== Beta-Carotene 15,15'-MonoOxygenase (bcmo-2), Caenorhabditis elegans ==

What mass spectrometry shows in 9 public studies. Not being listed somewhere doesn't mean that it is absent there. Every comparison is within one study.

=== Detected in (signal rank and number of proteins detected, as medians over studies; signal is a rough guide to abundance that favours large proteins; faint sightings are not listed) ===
- dauer larva | rank 2100 of 3100 (1 study)
- whole animal | rank 2800 of 4300 (1 study)
- whole organism | rank 2900 of 4400 (2 studies, 2300 to 3400)
- young adult | rank 3500 of 5200 (2 studies, 3300 to 3700)

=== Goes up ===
- added Sip1 vs no added chaperone, in insoluble fraction of lysate from non-synchronized hsp-17 deletion Caenorhabditis elegans heated at 37 °C: 2.4-fold (n=4)

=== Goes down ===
- day 6 vs day 0, wild type, in insoluble protein aggregates from Caenorhabditis elegans: 1.8-fold (n=3)
- ncl-1 RNAi vs control RNAi at adult day 2, in whole adult Caenorhabditis elegans worms fed E. coli HT115: 1.6-fold (n=5)